== Mus musculus Asb2, Ankyrin repeat and SOCS box protein 2 ==

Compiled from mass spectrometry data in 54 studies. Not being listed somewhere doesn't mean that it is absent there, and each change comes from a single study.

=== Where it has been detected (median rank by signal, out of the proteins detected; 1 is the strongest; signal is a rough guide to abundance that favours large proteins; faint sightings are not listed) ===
* gastrocnemius muscle [rank 1300 of 3800 (4 studies, 850 to 1600)]
* muscle [rank 1600 of 3500 (1 study)]
* MutuDC cells [rank 2200 of 6400 (1 study)]
* heart left ventricle [rank 1900 of 4600 (4 studies, 1300 to 2600)]
* left ventricle [rank 2000 of 4800 (5 studies, 1600 to 2700)]
* tibialis anterior muscle [rank 1500 of 2800 (1 study)]
* quadriceps muscle [rank 2000 of 4700 (2 studies, 1500 to 2500)]
* triceps brachii muscle [rank 1400 of 2000 (1 study)]
* soleus muscle [rank 2200 of 4900 (4 studies, 1000 to 2600)]
* skeletal muscle [rank 1900 of 3700 (9 studies, middle half 1500 to 2200)]
* cardiomyocytes [rank 2400 of 5800 (2 studies, 2100 to 2700)]
* left atrium [rank 2400 of 5300 (2 studies, 1900 to 2800)]
* heart [rank 2200 of 4500 (16 studies, middle half 2000 to 2600)]
* right atrium [rank 2500 of 5500 (2 studies, 1900 to 3200)]
* muscle-tendon junction [rank 2100 of 3400 (1 study)]
* diaphragm [rank 3000 of 6100 (1 study)]
* right ventricle [rank 2800 of 4900 (3 studies, 1600 to 2800)]
* J774A.1 cells [rank 4100 of 5900 (1 study)]
* spleen [rank 5700 of 8800 (2 studies, 5400 to 6100)]

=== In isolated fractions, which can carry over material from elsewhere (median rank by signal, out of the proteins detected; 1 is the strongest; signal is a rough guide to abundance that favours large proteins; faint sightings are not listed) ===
* skeletal muscle, insoluble fraction [rank 340 of 1800 (1 study)]
* heart, decellularized extracellular matrix [rank 600 of 2600 (1 study)]
* gastrocnemius muscle, soluble fraction [rank 880 of 4300 (1 study)]
* heart left ventricle, soluble fraction [rank 1000 of 3800 (1 study)]

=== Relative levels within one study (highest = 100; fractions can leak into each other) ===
* skeletal muscle 100, heart 69, bone marrow 56, stomach 36, down to large intestine 21

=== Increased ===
* FOXK1 overexpression vs empty vector, both activated with CD3/CD28 for 24 h — primary CD4+ T cells from mice transduced with a Foxk1 vector vs primary CD4+ T cells from mice transduced with an empty vector — 1.8x (n=4)
* FOXK1 overexpression vs empty vector, both activated with CD3/CD28 for 48 h — primary CD4+ T cells from mice transduced with a Foxk1 vector vs primary CD4+ T cells from mice transduced with an empty vector — 1.7x (n=4)
* Dot1l knockout vs wild type — mouse CD8 T cells activated and expanded in culture for 8 days — 5x (n=4)
* Alpk3 W1538X mutant (control AAV9) vs wild type — hearts of adult C57BL/6J mice — 1.6x (n=5)
* Rbm20 P635L knock-in vs wild type — NP-40 soluble fraction of left ventricles of 14-17 week old mice — 1.4x (n=6)
* Rbm20 R636Q knock-in vs wild type — NP-40 soluble fraction of left ventricles of 14-17 week old mice — 1.4x (n=6)

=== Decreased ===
* Usp30 knockout vs wild type, both restimulated with anti-CD3 for 4.5 h — in vitro activated cytotoxic T lymphocytes from mouse, maintained in IL-2 — 2.3x (n=4)
* COX10 knockout vs wild type — gastrocnemius muscle of adult male mice — 3.4x (n=3)
* heterozygous Chchd10 mutant knock-in vs wild type — heart tissue of mice — 1.4x (n=4)
* Pkp2 conditional knockout vs control — right ventricle of mice — 1.5x (n=5)
* imiquimod with vehicle gel vs vehicle gel only — back skin of adult mice — 1.7x (n=6)